## BT_4296 MscS mechanosensitive ion channel, Bacteroides thetaiotaomicron [Q89ZT0]

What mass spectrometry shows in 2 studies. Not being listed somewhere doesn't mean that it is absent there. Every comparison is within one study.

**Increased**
- Bacteroides thetaiotaomicron VPI-5482 cultures in minimal medium; egg-white protein vs glucose as sole carbon source: quantified only in Egg white (n=3)
- Bacteroides thetaiotaomicron VPI-5482 cultures in minimal medium; mucin vs glucose as sole carbon source: quantified only in Mucin (n=3)
- Bacteroides thetaiotaomicron VPI-5482 cultures in minimal medium; egg-white protein vs yeast protein as sole carbon source: 6.5-fold (n=4)
- whole cells of Bacteroides thetaiotaomicron VPI-5482; rokA (glucokinase) deletion vs wild type: 32-fold (n=5)
- whole cells of Bacteroides thetaiotaomicron VPI-5482; rokA deletion in ppGpp0 background vs ppGpp0 alone: 120-fold (n=6)